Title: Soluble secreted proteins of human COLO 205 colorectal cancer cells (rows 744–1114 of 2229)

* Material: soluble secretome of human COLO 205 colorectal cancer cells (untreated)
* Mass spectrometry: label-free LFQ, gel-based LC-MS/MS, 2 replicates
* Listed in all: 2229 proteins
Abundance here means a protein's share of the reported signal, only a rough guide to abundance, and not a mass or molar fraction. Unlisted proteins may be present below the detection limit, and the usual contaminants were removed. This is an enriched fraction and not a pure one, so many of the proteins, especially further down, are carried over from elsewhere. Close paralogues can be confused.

744. H2AZ2/H2AZ1 [130 ppm]
745. PTGR1 [130 ppm]
746. BZW2 [130 ppm]
747. USO1/DENND4C [130 ppm]
748. ASS1 [130 ppm, seen in 1 of 2]
749. MGAT5/CCDC126 [130 ppm]
750. MATR3 [130 ppm]
751. RRBP1 [130 ppm]
752. RPS19 [130 ppm]
753. MAP4 [130 ppm]
754. GLB1/GLB1L [130 ppm]
755. FGFR4 [130 ppm]
756. EWSR1 [130 ppm]
757. RPS17 [130 ppm]
758. EIF4A3 [130 ppm]
759. B4GALT4 [130 ppm]
760. MAPK1/MAPK4 [130 ppm]
761. DYNLL2 [130 ppm]
762. CNPY2 [130 ppm]
763. POLR2H [120 ppm]
764. MYL12A/MYL12B/MYL9 [120 ppm]
765. LY75 [120 ppm]
766. CTSL [120 ppm]
767. EIF3L [120 ppm]
768. EIF3I [120 ppm]
769. BSG [120 ppm]
770. LAMC2 [120 ppm]
771. COCH [120 ppm]
772. CAB39 [120 ppm]
773. GSPT1/GSPT2 [120 ppm]
774. EIF3K [120 ppm]
775. CFB [120 ppm]
776. UBE2V2 [120 ppm]
777. GLUL [120 ppm]
778. ROCK2 [120 ppm]
779. CORO1B [120 ppm]
780. SUPT16H [120 ppm]
781. RPS28 [120 ppm]
782. ENO2 [120 ppm]
783. GUSB [120 ppm]
784. EGFR [120 ppm]
785. TMEM132A [120 ppm]
786. HSPBP1 [120 ppm]
787. AHSA1 [120 ppm]
788. HMBS [120 ppm]
789. PSMD13 [120 ppm]
790. EIF4E/EIF4E1B [110 ppm]
791. COPS4 [110 ppm]
792. EFNA1 [110 ppm]
793. APRT [110 ppm]
794. EIF4A2 [110 ppm]
795. RPS14 [110 ppm]
796. NIT2 [110 ppm]
797. RHOA [110 ppm]
798. FGF19 [110 ppm, seen in 1 of 2]
799. COPG1 [110 ppm]
800. ACTL6A/ACTL6B [110 ppm]
801. KIF5B/KIF5A [110 ppm]
802. PAFAH1B2 [110 ppm]
803. METRNL [110 ppm]
804. DDAH2 [110 ppm]
805. ISOC1 [110 ppm]
806. CD59 [110 ppm]
807. RPS8 [110 ppm]
808. EIF5B [110 ppm]
809. BCCIP [110 ppm]
810. FARSB [110 ppm]
811. RPRD1B [110 ppm]
812. DDX1 [110 ppm]
813. LIPG [110 ppm]
814. ME1/ME3 [110 ppm]
815. RO60 [110 ppm]
816. THUMPD1 [110 ppm]
817. BUB3 [110 ppm]
818. USP7 [110 ppm]
819. HSPA9 [110 ppm]
820. TSG101 [110 ppm]
821. DPYSL2 [110 ppm]
822. TES [110 ppm]
823. VPS26A [110 ppm]
824. PRSS8 [110 ppm]
825. DDX6 [110 ppm]
826. PPP1R7 [110 ppm]
827. ATP6V1A [110 ppm]
828. IDE [110 ppm]
829. RPS4X [110 ppm]
830. SEC23B [110 ppm]
831. CRIM1 [110 ppm]
832. LRRC59 [100 ppm]
833. ALCAM [100 ppm]
834. RPS15A [100 ppm]
835. UFC1 [100 ppm]
836. PPIL1 [100 ppm]
837. SH3BGRL3 [100 ppm]
838. CAPRIN1 [100 ppm]
839. HIBCH [100 ppm]
840. SEPTIN11 [100 ppm]
841. RPL23A [100 ppm]
842. TCERG1/TCERG1L [100 ppm]
843. AP1B1 [100 ppm]
844. SSRP1 [100 ppm]
845. DDX42 [100 ppm]
846. PFKP [100 ppm]
847. TIAL1 [100 ppm]
848. SMS [100 ppm]
849. LIPA [100 ppm]
850. LSM6 [100 ppm]
851. CRK [100 ppm]
852. DKC1 [100 ppm]
853. EIF4G1 [100 ppm]
854. S100A16 [100 ppm]
855. ITGB1 [100 ppm]
856. SRSF1 [100 ppm]
857. MCTS1 [100 ppm]
858. STARD10 [100 ppm]
859. EIF3M [100 ppm]
860. EIF4B [100 ppm]
861. LIMA1 [100 ppm]
862. COPS2 [99 ppm]
863. NAP1L1 [99 ppm]
864. SOD3 [99 ppm]
865. VSIG2 [99 ppm]
866. PYGL [99 ppm]
867. EIF3G [99 ppm]
868. PTPA [99 ppm]
869. EIF3E [98 ppm]
870. RPS27 [98 ppm]
871. FKBP1A/FKBP1C [98 ppm, seen in 1 of 2]
872. FAM50A/FAM50B [97 ppm]
873. SEMA4D [97 ppm]
874. EIF3F [97 ppm]
875. VSIG10L [97 ppm]
876. PFDN5 [97 ppm]
877. MINPP1 [97 ppm]
878. TPD52L2 [97 ppm]
879. SNRPE [96 ppm]
880. AIP [95 ppm]
881. HUWE1 [95 ppm]
882. PPP2CA [94 ppm]
883. DENR [94 ppm]
884. COPS6 [94 ppm]
885. DDX5 [94 ppm]
886. NAA15/NAA16 [94 ppm]
887. PRPS1 [93 ppm]
888. ULBP2/RAET1G/RAET1L [93 ppm]
889. QDPR [93 ppm]
890. HNRNPA0 [93 ppm]
891. IMPDH2 [93 ppm]
892. ALDH1L1/ALDH1L2 [93 ppm]
893. SEPHS1 [93 ppm]
894. HNRNPM [92 ppm]
895. PDXK [92 ppm]
896. RTRAF [92 ppm]
897. RBM3 [92 ppm]
898. CPSF6 [92 ppm]
899. GALM [92 ppm]
900. RIDA [92 ppm]
901. SF3A3 [91 ppm]
902. HK1/HK3 [91 ppm]
903. RPS25 [91 ppm]
904. DYNLL1 [91 ppm]
905. PSPC1 [91 ppm]
906. TPM1 [91 ppm]
907. SULF2 [90 ppm]
908. THOP1 [90 ppm]
909. VAPA [90 ppm]
910. PSMC6 [90 ppm]
911. GALNT7 [90 ppm]
912. PSMD6 [90 ppm]
913. NMT1/NMT2 [90 ppm]
914. SRSF3 [89 ppm]
915. PSMD3 [89 ppm]
916. COPE [89 ppm]
917. B4GALT5/B4GALT6 [89 ppm]
918. YKT6 [89 ppm]
919. RTN4R [88 ppm]
920. RDX [88 ppm]
921. BAG2 [87 ppm]
922. TWF2 [86 ppm]
923. PSMD9 [86 ppm]
924. TPD52 [86 ppm]
925. SCP2 [86 ppm]
926. CAD [86 ppm]
927. SF3B6 [86 ppm]
928. MYO6 [86 ppm]
929. MVP [85 ppm]
930. ASNS [85 ppm]
931. PIN4 [85 ppm]
932. HSD17B4 [84 ppm]
933. PHGDH [83 ppm]
934. CUL1 [83 ppm]
935. EIF5 [82 ppm]
936. ANXA5 [82 ppm]
937. LUC7L2 [82 ppm]
938. PDGFA [82 ppm]
939. MFGE8 [82 ppm]
940. EIF2S2 [82 ppm]
941. TNFRSF1A [82 ppm]
942. NT5DC1 [81 ppm]
943. FGL1 [81 ppm]
944. CYFIP1 [81 ppm]
945. CSNK2A1/CSNK2A3 [81 ppm]
946. MAP2K1 [81 ppm]
947. MKI67 [81 ppm]
948. TGM2/TGM5 [81 ppm]
949. ADAM19 [80 ppm]
950. TMOD3/TMOD1 [80 ppm]
951. BTF3 [80 ppm]
952. IL1R2 [80 ppm]
953. HEBP2 [79 ppm]
954. SERPINH1 [79 ppm]
955. PSMC2 [79 ppm]
956. MGMT [79 ppm]
957. SNX12 [79 ppm]
958. PSMC5 [78 ppm]
959. CDC37 [78 ppm]
960. PSMC4 [77 ppm]
961. SEC24C [77 ppm]
962. SRSF7 [77 ppm]
963. DLD [77 ppm]
964. DCTD [77 ppm]
965. PSMD7 [76 ppm]
966. SF3B2 [76 ppm]
967. VBP1 [76 ppm]
968. NAGLU [76 ppm]
969. CD2AP [76 ppm]
970. SPON1 [75 ppm]
971. PAK2 [75 ppm]
972. MCM4 [75 ppm]
973. ACACA [75 ppm]
974. ETHE1 [75 ppm]
975. TGFB1 [75 ppm]
976. CRABP1 [74 ppm]
977. FH [74 ppm]
978. SDCBP2 [74 ppm]
979. XRN2 [74 ppm]
980. XPNPEP1 [74 ppm]
981. ERO1A [74 ppm]
982. PSMD1 [73 ppm]
983. FKBP2 [73 ppm]
984. PPM1G [73 ppm]
985. AP2A1 [73 ppm]
986. LSM2 [73 ppm]
987. TSPAN1 [73 ppm]
988. RTN4 [73 ppm]
989. ADPRS [72 ppm]
990. HDDC3 [72 ppm]
991. SEC31A [72 ppm]
992. COPB1 [72 ppm]
993. UPF1 [71 ppm]
994. MMP15 [71 ppm]
995. DCUN1D1 [71 ppm]
996. PLCB3 [71 ppm]
997. PDLIM5 [71 ppm]
998. COTL1 [71 ppm]
999. TJP2 [71 ppm]
1000. BTD [71 ppm]
1001. EEF1E1 [71 ppm]
1002. ANXA3 [71 ppm]
1003. TSPAN8 [70 ppm]
1004. HEPH [70 ppm]
1005. FAHD1 [70 ppm]
1006. AKR7A2 [70 ppm]
1007. NDRG1 [70 ppm]
1008. NIF3L1 [70 ppm]
1009. UROD [70 ppm]
1010. COPS5 [70 ppm]
1011. TSNAX [70 ppm]
1012. RARRES1 [70 ppm]
1013. EIF2B1 [69 ppm]
1014. RPLP1 [69 ppm]
1015. LRATD2 [69 ppm]
1016. ERVMER34-1 [69 ppm]
1017. CLN5 [69 ppm]
1018. B4GALT1 [69 ppm]
1019. CLTB [68 ppm]
1020. POLR2E [68 ppm]
1021. DTD1 [68 ppm]
1022. MLEC [68 ppm]
1023. PLBD1 [68 ppm]
1024. GALE [68 ppm]
1025. TOLLIP [68 ppm]
1026. LAMB2 [67 ppm]
1027. BOLA2 [67 ppm]
1028. SHMT1 [67 ppm]
1029. PPAT [67 ppm]
1030. SF1 [67 ppm]
1031. UGGT1 [67 ppm]
1032. PPP1CB [67 ppm]
1033. LAMB3 [66 ppm]
1034. DNM2 [66 ppm]
1035. IFI30 [66 ppm]
1036. CTNND1 [66 ppm]
1037. ACAA2 [66 ppm]
1038. TKFC [66 ppm]
1039. EIF3D [66 ppm]
1040. NOP2 [66 ppm]
1041. RNF213 [66 ppm]
1042. DSP [66 ppm]
1043. EEA1 [66 ppm]
1044. OSBP [65 ppm]
1045. PPME1 [65 ppm]
1046. SRM [65 ppm]
1047. HSPA4L [65 ppm]
1048. EML2 [65 ppm]
1049. PDCD10 [64 ppm]
1050. MCM3 [64 ppm]
1051. DIAPH1 [64 ppm]
1052. PFDN6 [64 ppm]
1053. GNAI2/GNAT1/GNAT2/… [64 ppm]
1054. AGR3 [64 ppm]
1055. SKP1 [64 ppm]
1056. VEGFA [64 ppm]
1057. FUCA1 [64 ppm]
1058. IDUA [64 ppm]
1059. NLN [63 ppm]
1060. IAH1 [63 ppm]
1061. MTREX [63 ppm]
1062. TRAP1 [63 ppm]
1063. CLTA [63 ppm]
1064. SEC23A [63 ppm]
1065. FGFRL1 [63 ppm]
1066. MELTF [62 ppm]
1067. OAF [62 ppm]
1068. SHMT2 [62 ppm]
1069. RAB5C [62 ppm]
1070. CBFB [62 ppm]
1071. RAD50 [62 ppm]
1072. VAT1 [62 ppm]
1073. GMFB [62 ppm]
1074. USP39 [62 ppm]
1075. ADGRG6 [62 ppm]
1076. CHLSN [61 ppm]
1077. PGP [61 ppm]
1078. TAF15 [61 ppm]
1079. ARPC5 [61 ppm, seen in 1 of 2]
1080. SHH [61 ppm]
1081. DCTPP1 [61 ppm, seen in 1 of 2]
1082. STK24 [61 ppm]
1083. ACOT7 [61 ppm]
1084. MGAT1 [60 ppm]
1085. SELENBP1 [60 ppm]
1086. GTF2I/GTF2IRD2/GTF2IRD2B [60 ppm]
1087. C1QBP [60 ppm]
1088. DTYMK [60 ppm]
1089. MAN2A1 [60 ppm]
1090. PLAUR [60 ppm]
1091. LSM3 [60 ppm]
1092. EXOSC4 [60 ppm]
1093. PFDN1 [60 ppm]
1094. TJP1 [60 ppm]
1095. RAD23B [59 ppm]
1096. PYM1 [59 ppm]
1097. UBFD1 [59 ppm, seen in 1 of 2]
1098. ENOPH1 [59 ppm]
1099. ALDH9A1 [59 ppm]
1100. CIAPIN1 [59 ppm]
1101. TBCB [59 ppm]
1102. COL16A1 [59 ppm]
1103. EPPK1 [58 ppm]
1104. RTCB [58 ppm]
1105. HNRNPH3 [58 ppm]
1106. TRAPPC3 [58 ppm]
1107. PHPT1 [58 ppm]
1108. POLR2G [58 ppm]
1109. VASN [58 ppm]
1110. UCHL5 [58 ppm]
1111. AGL [58 ppm]
1112. PTPN11 [57 ppm]
1113. CPOX [57 ppm]
1114. RBM12 [57 ppm]